rplO (Large ribosomal subunit protein uL15), Enterococcus faecalis

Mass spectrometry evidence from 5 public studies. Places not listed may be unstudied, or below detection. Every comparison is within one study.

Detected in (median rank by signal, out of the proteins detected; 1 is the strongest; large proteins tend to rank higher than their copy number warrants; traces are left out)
  cultured cells  #60 of 1700 (3 studies, 39 to 280)
  biofilm (Proteus mirabilis with Escherichia coli with Enterococcus faecalis)  #120 of 5700 (1 study)
  biofilm (Proteus mirabilis with Enterococcus faecalis)  #120 of 5000 (1 study)

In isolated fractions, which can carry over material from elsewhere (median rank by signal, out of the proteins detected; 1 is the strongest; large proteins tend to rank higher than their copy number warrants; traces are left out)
  cultured cells, soluble fraction  #54 of 1500 (1 study)